Drosophila melanogaster pps – Protein partner of snf, isoform A [Q9VG78]

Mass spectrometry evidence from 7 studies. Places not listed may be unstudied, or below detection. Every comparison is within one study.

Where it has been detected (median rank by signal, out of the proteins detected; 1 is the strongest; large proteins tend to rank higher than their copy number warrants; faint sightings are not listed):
S2R+ cells | #2900 of 4200 (1 study)

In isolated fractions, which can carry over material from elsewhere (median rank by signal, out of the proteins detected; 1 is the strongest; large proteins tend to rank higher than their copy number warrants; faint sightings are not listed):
Kc167 cells, nucleus | #350 of 3600 (1 study)
S2 cells, lipid droplets | #910 of 4100 (1 study)

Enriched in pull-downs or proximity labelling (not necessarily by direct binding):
DNA pull-downs of in vitro assembled chromatin from Drosophila melanogaster embryo extract incubated with adult head nuclear extract | meta-loop anchor L34_A39 DNA vs control DNA pull-down | 2.1x (n=3)
anti-FLAG pull-downs from Drosophila melanogaster ovaries | H2A.Z-FlagHA pull-down vs control pull-down | quantified only in H2A.Z bait (n=3)
immunoprecipitates from Drosophila melanogaster S2 cells | anti-RPII215 IP vs control IgG IP, untreated cells | 34x (n=6)
immunoprecipitates from Drosophila melanogaster S2 cells | anti-RPII215 IP from UV-irradiated cells vs control IgG IP | 56x (n=6)
nuclear extracts of Drosophila S2 cells | hangover-FLAG anti-FLAG IP vs untagged control anti-FLAG IP | 20x (n=3)
nuclear extracts of Drosophila S2 cells | hangover-GFP anti-GFP IP vs untagged control anti-GFP IP | 5.4x (n=3)